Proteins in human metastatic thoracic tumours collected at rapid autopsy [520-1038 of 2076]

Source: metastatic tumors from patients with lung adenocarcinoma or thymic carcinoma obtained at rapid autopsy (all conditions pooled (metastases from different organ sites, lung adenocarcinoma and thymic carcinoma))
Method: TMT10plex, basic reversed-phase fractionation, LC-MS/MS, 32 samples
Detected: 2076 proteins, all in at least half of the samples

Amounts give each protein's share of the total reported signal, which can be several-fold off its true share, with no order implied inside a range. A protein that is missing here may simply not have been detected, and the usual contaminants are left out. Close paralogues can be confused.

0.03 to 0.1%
gene	description
ABCD3	ATP-binding cassette sub-family D member 3
ABHD14B	Putative protein-lysine deacylase ABHD14B
ACADM	Medium-chain specific acyl-CoA dehydrogenase, mitochondrial
ACSL1	Long-chain-fatty-acid--CoA ligase 1
ACSL5	Long-chain-fatty-acid--CoA ligase 5
AEBP1	Adipocyte enhancer-binding protein 1
AGRN	Agrin
AHCY	Adenosylhomocysteinase
AHCYL2	Adenosylhomocysteinase 3
AHSA1	Activator of 90 kDa heat shock protein ATPase homolog 1
AIP	AH receptor-interacting protein
AK3	GTP:AMP phosphotransferase AK3, mitochondrial
ALAD	Delta-aminolevulinic acid dehydratase
ALDH4A1	Delta-1-pyrroline-5-carboxylate dehydrogenase, mitochondrial
ALDH7A1	Alpha-aminoadipic semialdehyde dehydrogenase
ALDH9A1	4-trimethylaminobutyraldehyde dehydrogenase
ALYREF	THO complex subunit 4
ANP32A	Acidic leucine-rich nuclear phosphoprotein 32 family member A
ANPEP	Aminopeptidase N
ANXA11	Annexin A11
AOC3	Amine oxidase [copper-containing] 3
AP2A1	AP-2 complex subunit alpha-1
AP2M1	AP-2 complex subunit mu
APEH	Acylamino-acid-releasing enzyme
APMAP	Adipocyte plasma membrane-associated protein
APOH	Beta-2-glycoprotein 1
ARF4	ADP-ribosylation factor 4
ARFGAP2	ADP-ribosylation factor GTPase-activating protein 2
ARHGEF2	Rho guanine nucleotide exchange factor 2
ASAH1	Acid ceramidase
ASL	Argininosuccinate lyase
ATP5PD	ATP synthase peripheral stalk subunit d, mitochondrial
ATP6V1B2	V-type proton ATPase subunit B, brain isoform
BAG3	BAG family molecular chaperone regulator 3
BCAM	Basal cell adhesion molecule
BPNT1	3'(2'),5'-bisphosphate nucleotidase 1
BST2	Bone marrow stromal antigen 2
BZW1	eIF5-mimic protein 2
C7	Complement component C7
C9	Complement component C9
CALU	Calumenin
CAPN1	Calpain-1 catalytic subunit
CAPRIN1	Caprin-1
CAVIN1	Caveolae-associated protein 1
CAVIN2	Caveolae-associated protein 2
CD14	Monocyte differentiation antigen CD14
CD163	Scavenger receptor cysteine-rich type 1 protein M130
CD44	CD44 antigen
CDC42	Cell division control protein 42 homolog
CGN	Cingulin
CNN2	Calponin-2
CNOT1	CCR4-NOT transcription complex subunit 1
COL4A1	Collagen alpha-1(IV) chain
CORO1C	Coronin-1C
COTL1	Coactosin-like protein
CPNE1	Copine-1
CPNE3	Copine-3
CPS1	Carbamoyl-phosphate synthase [ammonia], mitochondrial
CRABP2	Cellular retinoic acid-binding protein 2
CRIP1	Cysteine-rich protein 1
CSDE1	Cold shock domain-containing protein E1
CSE1L	Exportin-2
CSTF2	Cleavage stimulation factor subunit 2
CTSG	Cathepsin G
CTSH	Pro-cathepsin H
CTSZ	Cathepsin Z
CYFIP1	Cytoplasmic FMR1-interacting protein 1
DARS2	Aspartate--tRNA ligase, mitochondrial
DBNL	Drebrin-like protein
DCXR	L-xylulose reductase
DDOST	Dolichyl-diphosphooligosaccharide--protein glycosyltransferase 48 kDa subunit
DECR1	2,4-dienoyl-CoA reductase [(3E)-enoyl-CoA-producing], mitochondrial
DEFA3/DEFA1	Neutrophil defensin 3
DEK	Protein DEK
DES	Desmin
DNAJA2	DnaJ homolog subfamily A member 2
DNM1L	Dynamin-1-like protein
DPP3	Dipeptidyl peptidase 3
DPP7	Dipeptidyl peptidase 2
DYNLL1	Dynein light chain 1, cytoplasmic
ECHS1	Enoyl-CoA hydratase, mitochondrial
EFTUD2	116 kDa U5 small nuclear ribonucleoprotein component
EIF2S2	Eukaryotic translation initiation factor 2 subunit 2
EIF3E	Eukaryotic translation initiation factor 3 subunit E
EIF3I	Eukaryotic translation initiation factor 3 subunit I
EIF3L	Eukaryotic translation initiation factor 3 subunit L
EIF4H	Eukaryotic translation initiation factor 4H
EIF5A/EIF5A2	Eukaryotic translation initiation factor 5A-1
ENO2	Gamma-enolase
ERAP1	Endoplasmic reticulum aminopeptidase 1
ERGIC1	Endoplasmic reticulum-Golgi intermediate compartment protein 1
ETFA	Electron transfer flavoprotein subunit alpha, mitochondrial
EXOC2	Exocyst complex component 2
FABP3	Fatty acid-binding protein, heart
FAM120A	Constitutive coactivator of PPAR-gamma-like protein 1
FARSB	Phenylalanine--tRNA ligase beta subunit
FBLN2	Fibulin-2
FKBP2	Peptidyl-prolyl cis-trans isomerase FKBP2
FLOT2	Flotillin-2
FN3KRP	Ketosamine-3-kinase
G6PD	Glucose-6-phosphate 1-dehydrogenase
GAA	Lysosomal alpha-glucosidase
GALE	UDP-glucose 4-epimerase
GALK1	Galactokinase
GALNT2	Polypeptide N-acetylgalactosaminyltransferase 2
GARS1	Glycine--tRNA ligase
GBP1	Guanylate-binding protein 1
GCN1	Stalled ribosome sensor GCN1
GGH	Gamma-glutamyl hydrolase
GLOD4	Glyoxalase domain-containing protein 4
GLS	Glutaminase kidney isoform, mitochondrial
GMFG/GMFB	Glia maturation factor gamma
GNAI2	Guanine nucleotide-binding protein G(i) subunit alpha-2
GNB1	Guanine nucleotide-binding protein G(I)/G(S)/G(T) subunit beta-1
GOLGA2	Golgin subfamily A member 2
GPD1L	Glycerol-3-phosphate dehydrogenase 1-like protein
GPX4	Phospholipid hydroperoxide glutathione peroxidase GPX4
GRB2	Growth factor receptor-bound protein 2
GRPEL1	GrpE protein homolog 1, mitochondrial
GSPT1/GSPT2	Eukaryotic peptide chain release factor GTP-binding subunit ERF3A
GSR	Glutathione reductase, mitochondrial
GSTO1	Glutathione S-transferase omega-1
HADHB	Trifunctional enzyme subunit beta, mitochondrial
HAGH	Hydroxyacylglutathione hydrolase, mitochondrial
HCLS1	Hematopoietic lineage cell-specific protein
HDGF	Hepatoma-derived growth factor
HDLBP	Vigilin
HINT1	Adenosine 5'-monophosphoramidase HINT1
HLA-A	HLA class I histocompatibility antigen, A alpha chain
HNRNPAB	Heterogeneous nuclear ribonucleoprotein A/B
HNRNPC/HNRNPCL4/HNRNPCL1/…	Heterogeneous nuclear ribonucleoproteins C1/C2
HNRNPF	Heterogeneous nuclear ribonucleoprotein F
HNRNPH3	Heterogeneous nuclear ribonucleoprotein H3
HNRNPUL1	Heterogeneous nuclear ribonucleoprotein U-like protein 1
HPX	Hemopexin
HSD17B10	3-hydroxyacyl-CoA dehydrogenase type-2
HSPA4	Heat shock 70 kDa protein 4
HUWE1	E3 ubiquitin-protein ligase HUWE1
IARS2	Isoleucine--tRNA ligase, mitochondrial
IDH3A	Isocitrate dehydrogenase [NAD] subunit alpha, mitochondrial
IFI30	Gamma-interferon-inducible lysosomal thiol reductase
IGHG1	Immunoglobulin heavy constant gamma 1
IGLL5/IGLC1/IGLC6	Immunoglobulin lambda-like polypeptide 5
IPO7	Importin-7
IQGAP2	Ras GTPase-activating-like protein IQGAP2
ISCU	Iron-sulfur cluster assembly enzyme ISCU
ITGAM	Integrin alpha-M
ITGAV	Integrin alpha-V
ITGB1	Integrin beta-1
ITGB2	Integrin beta-2
ITIH4	Inter-alpha-trypsin inhibitor heavy chain H4
KNG1	Kininogen-1
LACTB2	Endoribonuclease LACTB2
LAMA4	Laminin subunit alpha-4
LAMA5	Laminin subunit alpha-5
LAMB2	Laminin subunit beta-2
LARS1	Leucine--tRNA ligase, cytoplasmic
LGALS3	Galectin-3
LMAN1	Protein ERGIC-53
LPCAT1	Lysophosphatidylcholine acyltransferase 1
LPP	Lipoma-preferred partner
LRRC59	Leucine-rich repeat-containing protein 59
LUC7L3	Luc7-like protein 3
MAP7	Ensconsin
MAPRE1	Microtubule-associated protein RP/EB family member 1
MARCKS	Myristoylated alanine-rich C-kinase substrate
MBNL1/MBNL2	Muscleblind-like protein 1
ME2	NAD-dependent malic enzyme, mitochondrial
MPST	3-mercaptopyruvate sulfurtransferase
MYLK	Myosin light chain kinase, smooth muscle
MYO6	Unconventional myosin-VI
NADK2	NAD kinase 2, mitochondrial
NAPRT	Nicotinate phosphoribosyltransferase
NAPSA	Napsin-A
NARS1	Asparagine--tRNA ligase, cytoplasmic
NID2	Nidogen-2
NNMT	Nicotinamide N-methyltransferase
NOP56	Nucleolar protein 56
NPC2	NPC intracellular cholesterol transporter 2
NSUN2	RNA cytosine C(5)-methyltransferase NSUN2
NUDC	Nuclear migration protein nudC
NUDT21	Cleavage and polyadenylation specificity factor subunit 5
NUP210	Nuclear pore membrane glycoprotein 210
OAS3	2'-5'-oligoadenylate synthase 3
OPA1	Dynamin-like GTPase OPA1, mitochondrial
OXCT1	Succinyl-CoA:3-ketoacid coenzyme A transferase 1, mitochondrial
PA2G4	Proliferation-associated protein 2G4
PAICS	Bifunctional phosphoribosylaminoimidazole carboxylase/phosphoribosylaminoimidazole succinocarboxamide synthetase
PARP1	Poly [ADP-ribose] polymerase 1
PCYT1A	Choline-phosphate cytidylyltransferase A
PDLIM5	PDZ and LIM domain protein 5
PGLS	6-phosphogluconolactonase
PGM1	Phosphoglucomutase-1
PGRMC1	Membrane-associated progesterone receptor component 1
PHF5A	PHD finger-like domain-containing protein 5A
PICALM	Phosphatidylinositol-binding clathrin assembly protein
PLG	Plasminogen
PMPCB	Mitochondrial-processing peptidase subunit beta
PNP	Purine nucleoside phosphorylase
PPM1G	Protein phosphatase 1G
PPP1CA/PPP1CC	Serine/threonine-protein phosphatase PP1-alpha catalytic subunit
PPP2CB/PPP2CA	Serine/threonine-protein phosphatase 2A catalytic subunit beta isoform
PPP2R1A	Serine/threonine-protein phosphatase 2A 65 kDa regulatory subunit A alpha isoform
PRDX4	Peroxiredoxin-4
PRDX5	Peroxiredoxin-5, mitochondrial
PRDX6	Peroxiredoxin-6
PRKAR2A	cAMP-dependent protein kinase type II-alpha regulatory subunit
PRRC1	Protein PRRC1
PSAP	Prosaposin
PSMA4	Proteasome subunit alpha type-4
PSMC1	26S proteasome regulatory subunit 4
PSMC5	26S proteasome regulatory subunit 8
PSMD1	26S proteasome non-ATPase regulatory subunit 1
PSMD11	26S proteasome non-ATPase regulatory subunit 11
PSMD12	26S proteasome non-ATPase regulatory subunit 12
PSMD13	26S proteasome non-ATPase regulatory subunit 13
PSMD9	26S proteasome non-ATPase regulatory subunit 9
PTGES3	Prostaglandin E synthase 3
PTGR1	Prostaglandin reductase 1
PTMS	Parathymosin
PURA	Transcriptional activator protein Pur-alpha
PYCR1	Pyrroline-5-carboxylate reductase 1, mitochondrial
RAB10	Ras-related protein Rab-10
RAB14	Ras-related protein Rab-14
RAB5C	Ras-related protein Rab-5C
RAB6A	Ras-related protein Rab-6A
RAB7A	Ras-related protein Rab-7a
RACK1	Small ribosomal subunit protein RACK1
RAD23B/RAD23A	UV excision repair protein RAD23 homolog B
RAP1B/RAP1A/RAP1BL	Ras-related protein Rap-1b
RBM14	RNA-binding protein 14
RBM25	RNA-binding protein 25
RDX	Radixin
RNF213	E3 ubiquitin-protein ligase RNF213
RPL10	Large ribosomal subunit protein uL16
RPL13	Large ribosomal subunit protein eL13
RPL14	Large ribosomal subunit protein eL14
RPL15	Large ribosomal subunit protein eL15
RPL17	Large ribosomal subunit protein uL22
RPL18	Large ribosomal subunit protein eL18
RPL23	Large ribosomal subunit protein uL14
RPL3	Large ribosomal subunit protein uL3
RPL4	Large ribosomal subunit protein uL4
RPL6	Large ribosomal subunit protein eL6
RPL7A	Large ribosomal subunit protein eL8
RPS13	Small ribosomal subunit protein uS15
RPS18	Small ribosomal subunit protein uS13
RPS4X/RPS4Y1	Small ribosomal subunit protein eS4, X isoform
RPS6	Small ribosomal subunit protein eS6
RPS8	Small ribosomal subunit protein eS8
RSU1	Ras suppressor protein 1
RTN4	Reticulon-4
S100A13	Protein S100-A13
S100A4	Protein S100-A4
SAE1	SUMO-activating enzyme subunit 1
SARG	Specifically androgen-regulated gene protein
SCCPDH	Saccharopine dehydrogenase-like oxidoreductase
SCEL	Sciellin
SCFD1	Sec1 family domain-containing protein 1
SCP2	Sterol carrier protein 2
SDHB	Succinate dehydrogenase [ubiquinone] iron-sulfur subunit, mitochondrial
SEC16A	Protein transport protein Sec16A
SEC23A	Protein transport protein Sec23A
SEC23B	Protein transport protein Sec23B
SEC24C	Protein transport protein Sec24C
SEC61A1	Protein transport protein Sec61 subunit alpha isoform 1
SEPTIN11	Septin-11
SEPTIN2	Septin-2
SERPINA3	Alpha-1-antichymotrypsin
SERPINC1	Antithrombin-III
SERPINF1	Pigment epithelium-derived factor
SERPING1	Plasma protease C1 inhibitor
SF3A3	Splicing factor 3A subunit 3
SF3B1	Splicing factor 3B subunit 1
SFTPB	Pulmonary surfactant-associated protein B
SFXN1	Sideroflexin-1
SHMT1	Serine hydroxymethyltransferase, cytosolic
SLC25A24	Mitochondrial adenyl nucleotide antiporter SLC25A24
SLC4A1	Band 3 anion transport protein
SNCG	Gamma-synuclein
SNRPN/SNRPB	Small nuclear ribonucleoprotein-associated protein N
SNX2	Sorting nexin-2
SNX6	Sorting nexin-6
SON	Protein SON
SPAG9	C-Jun-amino-terminal kinase-interacting protein 4
SQSTM1	Sequestosome-1
SRRT	Serrate RNA effector molecule homolog
SRSF11	Serine/arginine-rich splicing factor 11
SRSF6	Serine/arginine-rich splicing factor 6
SRSF9	Serine/arginine-rich splicing factor 9
SSB	Lupus La protein
SSR4	Translocon-associated protein subunit delta
STAT1	Signal transducer and activator of transcription 1-alpha/beta
SUCLA2	Succinate--CoA ligase [ADP-forming] subunit beta, mitochondrial
SUCLG2	Succinate--CoA ligase [GDP-forming] subunit beta, mitochondrial
SUMO2	Small ubiquitin-related modifier 2
TAF15	TATA-binding protein-associated factor 2N
TARDBP	TAR DNA-binding protein 43
TARS1	Threonine--tRNA ligase 1, cytoplasmic
TBCA	Tubulin-specific chaperone A
TBCB	Tubulin-folding cofactor B
TBL2	Transducin beta-like protein 2
TCOF1	Treacle protein
TES	Testin
THRAP3	Thyroid hormone receptor-associated protein 3
TOMM70	Mitochondrial import receptor subunit TOM70
TPM1	Tropomyosin alpha-1 chain
TPM2	Tropomyosin beta chain
TSNAX	Translin-associated protein X
TSPO	Translocator protein
TXNDC17	Thioredoxin domain-containing protein 17
TXNRD1	Thioredoxin reductase 1, cytoplasmic
U2AF2	Splicing factor U2AF 65 kDa subunit
UAP1	UDP-N-acetylhexosamine pyrophosphorylase
UBA2	SUMO-activating enzyme subunit 2
USP7	Ubiquitin carboxyl-terminal hydrolase 7
UTRN	Utrophin
VARS1	Valine--tRNA ligase
VCAN	Versican core protein
VDAC3	Non-selective voltage-gated ion channel VDAC3
VPS29	Vacuolar protein sorting-associated protein 29
XPO1	Exportin-1
YWHAB	14-3-3 protein beta/alpha
YWHAG	14-3-3 protein gamma
ZYX	Zyxin

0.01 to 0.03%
symbol	description
A1BG	Alpha-1B-glycoprotein
ACIN1	Apoptotic chromatin condensation inducer in the nucleus
ACTA1/ACTC1/ACTA2/…	Actin, alpha skeletal muscle
ACTL6A	Actin-like protein 6A
ACTR2	Actin-related protein 2
ADH5	Alcohol dehydrogenase class-3
AIMP1	Aminoacyl tRNA synthase complex-interacting multifunctional protein 1
AIMP2	Aminoacyl tRNA synthase complex-interacting multifunctional protein 2
AKR1B1	Aldo-keto reductase family 1 member B1
AKR7A2/AKR7L	Aflatoxin B1 aldehyde reductase member 2
ALDH1A1	Aldehyde dehydrogenase 1A1
ALDH1B1	Aldehyde dehydrogenase X, mitochondrial
ALDH3A2	Aldehyde dehydrogenase family 3 member A2
ALDOC	Fructose-bisphosphate aldolase C
ALOX5AP	Arachidonate 5-lipoxygenase-activating protein
ANP32E	Acidic leucine-rich nuclear phosphoprotein 32 family member E
AP3B1	AP-3 complex subunit beta-1
APCS	Serum amyloid P-component
APOBR	Apolipoprotein B receptor
APRT	Adenine phosphoribosyltransferase
ARPC2	Actin-related protein 2/3 complex subunit 2
ASPH	Aspartyl/asparaginyl beta-hydroxylase
ASS1	Argininosuccinate synthase
ATP2B4/ATP2B1	Plasma membrane calcium-transporting ATPase 4
ATP5F1C	ATP synthase F(1) complex subunit gamma, mitochondrial
ATP6V1A	V-type proton ATPase catalytic subunit A
ATP6V1C1	V-type proton ATPase subunit C 1
ATP6V1E1	V-type proton ATPase subunit E 1
ATXN2L	Ataxin-2-like protein
AZGP1	Zinc-alpha-2-glycoprotein
BAG6	Large proline-rich protein BAG6
BLVRA	Biliverdin reductase A
BPGM	Bisphosphoglycerate mutase
BRIX1	Ribosome biogenesis protein BRX1 homolog
CAD	Multifunctional protein CAD
CAPN2	Calpain-2 catalytic subunit
CARHSP1	Calcium-regulated heat-stable protein 1
CASP1	Caspase-1
CASP4	Caspase-4
CD47	Leukocyte surface antigen CD47
CFI	Complement factor I
CHCHD3	MICOS complex subunit MIC19
CHMP4B	Charged multivesicular body protein 4b
CKB	Creatine kinase B-type
CNN1	Calponin-1
CNN3	Calponin-3
CNP	2',3'-cyclic-nucleotide 3'-phosphodiesterase
CNPY2	Protein canopy homolog 2
COA3	Cytochrome c oxidase assembly factor 3 homolog, mitochondrial
COASY	Bifunctional coenzyme A synthase
COL5A1/COL11A1	Collagen alpha-1(V) chain
COLGALT1	Procollagen galactosyltransferase 1
CTNNB1	Catenin beta-1
CTSB	Cathepsin B
CUL1	Cullin-1
CUL4B/CUL4A	Cullin-4B
CYBB	NADPH oxidase 2
CYCS	Cytochrome c
DAD1	Dolichyl-diphosphooligosaccharide--protein glycosyltransferase subunit DAD1
DDAH2	Putative hydrolase DDAH2
DDT/DDTL	D-dopachrome decarboxylase
DRG1	Developmentally-regulated GTP-binding protein 1
ECM1	Extracellular matrix protein 1
EEA1	Early endosome antigen 1
EFEMP1	EGF-containing fibulin-like extracellular matrix protein 1
EIF2S3B/EIF2S3	Eukaryotic translation initiation factor 2 subunit 3B
EIF3B	Eukaryotic translation initiation factor 3 subunit B
EIF4A3	Eukaryotic initiation factor 4A-III
EIF4E	Eukaryotic translation initiation factor 4E
EPPK1	Epiplakin
EPX	Eosinophil peroxidase
ERP44	Endoplasmic reticulum resident protein 44
F2	Prothrombin
FAHD1	Oxaloacetate tautomerase FAHD1, mitochondrial
FAM136A	Protein FAM136A
FBLN5	Fibulin-5
FERMT2	Fermitin family homolog 2
FLOT1	Flotillin-1
FMR1	Fragile X messenger ribonucleoprotein 1
G3BP1	Ras GTPase-activating protein-binding protein 1
GFUS	GDP-L-fucose synthase
GPX1	Glutathione peroxidase 1
GSTA1/GSTA2/GSTA3	Glutathione S-transferase A1
HEXA	Beta-hexosaminidase subunit alpha
HIBCH	3-hydroxyisobutyryl-CoA hydrolase, mitochondrial
HMGCL	Hydroxymethylglutaryl-CoA lyase, mitochondrial
HMGN4	High mobility group nucleosome-binding domain-containing protein 4
HNRNPDL	Heterogeneous nuclear ribonucleoprotein D-like
HSD17B12	Very-long-chain 3-oxoacyl-CoA reductase
HSDL2	Hydroxysteroid dehydrogenase-like protein 2
HSPA6/HSPA7	Heat shock 70 kDa protein 6
HSPB6	Heat shock protein beta-6
IARS1	Isoleucine--tRNA ligase, cytoplasmic
IGHG4	Immunoglobulin heavy constant gamma 4
ILK	Scaffold protein ILK
ILKAP	Integrin-linked kinase-associated serine/threonine phosphatase 2C
IPO5	Importin-5
ISG15	Ubiquitin-like protein ISG15
ITGA2	Integrin alpha-2
IVD	Isovaleryl-CoA dehydrogenase, mitochondrial
JUP	Junction plakoglobin
KANK2	KN motif and ankyrin repeat domain-containing protein 2
KIF1C/KIF1A/KIF1B	Kinesin-like protein KIF1C
LAMB1	Laminin subunit beta-1
LAMP1	Lysosome-associated membrane glycoprotein 1
LETM1	Mitochondrial proton/calcium exchanger protein
LIMCH1	LIM and calponin homology domains-containing protein 1
LRBA	Lipopolysaccharide-responsive and beige-like anchor protein
LRG1	Leucine-rich alpha-2-glycoprotein
LYPLA1	Acyl-protein thioesterase 1
LYPLAL1	Lysophospholipase-like protein 1
M0QYT0	RRM domain-containing protein
MARS1	Methionine--tRNA ligase, cytoplasmic
MRC2	C-type mannose receptor 2
NAPA	Alpha-soluble NSF attachment protein
NASP	Nuclear autoantigenic sperm protein
NCOA5	Nuclear receptor coactivator 5
NHERF2	Na(+)/H(+) exchange regulatory cofactor NHE-RF2
NIPSNAP2	Protein NipSnap homolog 2
NME3	Nucleoside diphosphate kinase 3
NMT1	Glycylpeptide N-tetradecanoyltransferase 1
NOLC1	Nucleolar and coiled-body phosphoprotein 1
NUDCD2	NudC domain-containing protein 2
NUP153	Nuclear pore complex protein Nup153
OLA1	Obg-like ATPase 1
P3H1	Prolyl 3-hydroxylase 1
PAK2	Serine/threonine-protein kinase PAK 2
PARVA	Alpha-parvin
PBDC1	Protein PBDC1
PCBP2/PCBP3	Poly(rC)-binding protein 2
PCK2	Phosphoenolpyruvate carboxykinase [GTP], mitochondrial
PDLIM2	PDZ and LIM domain protein 2
PDLIM7	PDZ and LIM domain protein 7
PFDN5	Prefoldin subunit 5
PGRMC2	Membrane-associated progesterone receptor component 2
PHGDH	D-3-phosphoglycerate dehydrogenase
PLIN2	Perilipin-2
PLOD1	Procollagen-lysine,2-oxoglutarate 5-dioxygenase 1
PMVK	Phosphomevalonate kinase
PRELP	Prolargin
PRPF19	Pre-mRNA-processing factor 19
PRPF6	Pre-mRNA-processing factor 6
PSMA2	Proteasome subunit alpha type-2
PSMA6	Proteasome subunit alpha type-6
PSMA7/PSMA8	Proteasome subunit alpha type-7
PSMD3	26S proteasome non-ATPase regulatory subunit 3
QDPR	Dihydropteridine reductase
RAD21	Double-strand-break repair protein rad21 homolog
RAD50	DNA repair protein RAD50
RALB	Ras-related protein Ral-B
RANBP1	Ran-specific GTPase-activating protein
RAP2B	Ras-related protein Rap-2b
RBM8A	RNA-binding protein 8A
RBMXL1	RNA binding motif protein, X-linked-like-1
REEP5	Receptor expression-enhancing protein 5
RO60	RNA-binding protein RO60
RPL19	Large ribosomal subunit protein eL19
RPL9	Large ribosomal subunit protein uL6
RPS25	Small ribosomal subunit protein eS25
RSL1D1	Ribosomal L1 domain-containing protein 1
RUFY1	RUN and FYVE domain-containing protein 1
RUVBL2	RuvB-like 2
S100A9	Protein S100-A9
SACM1L	Phosphatidylinositol-3-phosphatase SAC1
SAP18	Histone deacetylase complex subunit SAP18
SCPEP1	Retinoid-inducible serine carboxypeptidase
SERF2	Small EDRK-rich factor 2
SERPINB6	Serpin B6
SFTPA1/SFTPA2	Pulmonary surfactant-associated protein A1
SFXN3	Sideroflexin-3
SLC25A13	Electrogenic aspartate/glutamate antiporter SLC25A13, mitochondrial
SMARCC2	SWI/SNF complex subunit SMARCC2
SMC3	Structural maintenance of chromosomes protein 3
SNRNP200	U5 small nuclear ribonucleoprotein 200 kDa helicase
SNX3	Sorting nexin-3
SPTBN2	Spectrin beta chain, non-erythrocytic 2
SRPRA	Signal recognition particle receptor subunit alpha
SRSF7	Serine/arginine-rich splicing factor 7
STOM	Stomatin
SURF4	Surfeit locus protein 4
TFRC	Transferrin receptor protein 1
TIMM50	Mitochondrial import inner membrane translocase subunit TIM50
TJP1	Tight junction protein 1
TM9SF3	Transmembrane 9 superfamily member 3
TMED10	Transmembrane emp24 domain-containing protein 10
TNKS1BP1	182 kDa tankyrase-1-binding protein
TOP1	DNA topoisomerase 1
TRIM25	E3 ubiquitin/ISG15 ligase TRIM25
TST	Thiosulfate sulfurtransferase
UBE2N/UBE2NL	Ubiquitin-conjugating enzyme E2 N
UFL1	E3 UFM1-protein ligase 1
VAMP8	Vesicle-associated membrane protein 8
VAPA	Vesicle-associated membrane protein-associated protein A
YWHAH	14-3-3 protein eta